**IGKV1-8, Immunoglobulin kappa variable 1-8, Homo sapiens**

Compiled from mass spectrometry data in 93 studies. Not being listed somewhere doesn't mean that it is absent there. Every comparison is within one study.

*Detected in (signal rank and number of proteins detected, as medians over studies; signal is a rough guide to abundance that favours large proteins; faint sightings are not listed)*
• blood serum; no. 120 of 400 (12 studies, middle half 91 to 160)
• intestine; no. 320 of 2600 (1 study)
• follicular fluid; no. 200 of 980 (1 study)
• blood plasma; no. 170 of 370 (36 studies, middle half 130 to 200)
• exhaled breath condensate; no. 180 of 270 (1 study)
• cerebrospinal fluid; no. 430 of 1300 (6 studies, 320 to 880)
• tear fluid; no. 690 of 2400 (5 studies, 330 to 1900)
• drain fluid; no. 560 of 1500 (1 study)
• aqueous humor; no. 490 of 1100 (3 studies, 370 to 910)
• vitreous humor; no. 350 of 540 (1 study)
• wound fluid; no. 420 of 750 (1 study)
• sonicate fluid; no. 800 of 2700 (1 study)
• saliva; no. 510 of 980 (2 studies, 430 to 590)
• saliva (microbial community with Homo sapiens); no. 610 of 1100 (1 study)
• mitral valve; no. 1100 of 3000 (1 study)
• amniotic fluid; no. 860 of 1700 (2 studies, 820 to 910)
• skin; no. 910 of 1800 (3 studies, 460 to 2100)
• thoracic aorta; no. 2100 of 6800 (1 study)
• aortic valve; no. 1600 of 3800 (1 study)
• blood; no. 2100 of 3400 (1 study)
• lung; no. 3700 of 8800 (1 study)
• liver; no. 3200 of 5900 (2 studies, 2300 to 4100)
• heart; no. 2800 of 4200 (1 study)
• right atrium; no. 3600 of 5200 (1 study)
• liver metastasis; no. 4300 of 7000 (1 study)
• colorectal tumor; no. 5900 of 10000 (1 study)
• ovarian tumor; no. 5900 of 8900 (1 study)

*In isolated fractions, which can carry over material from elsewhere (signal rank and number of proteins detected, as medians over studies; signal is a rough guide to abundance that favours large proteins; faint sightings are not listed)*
• blood plasma, extracellular vesicles; no. 180 of 760 (2 studies, 150 to 210)
• blood plasma, perchloric acid-soluble fraction; no. 190 of 660 (1 study)
• blood plasma, depleted of abundant proteins; no. 750 of 3500 (2 studies, 370 to 1100)

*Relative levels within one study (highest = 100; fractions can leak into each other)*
• fractions of blood plasma: whole 100, extracellular vesicles 35, depleted of abundant proteins 3

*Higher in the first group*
• tissue-engineered human veins; reconditioning with whole blood vs decellularized: 8.1-fold (n=15)

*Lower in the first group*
• large extracellular vesicles isolated from blood plasma of healthy adults; 7 days storage vs immediate processing, citrate tube: 10-fold (n=3)

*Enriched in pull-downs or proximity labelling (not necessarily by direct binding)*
• Strep-Tactin pull-downs from pooled human blood plasma; streptolysin O pull-down vs GFP alone, undiluted plasma: quantified only in SLO undiluted (n=3, technical repeats)
• Strep-Tactin pull-downs from pooled human blood plasma; C5a peptidase pull-down vs GFP alone, plasma diluted to 50%: quantified only in C5AP 50% (n=3, technical repeats)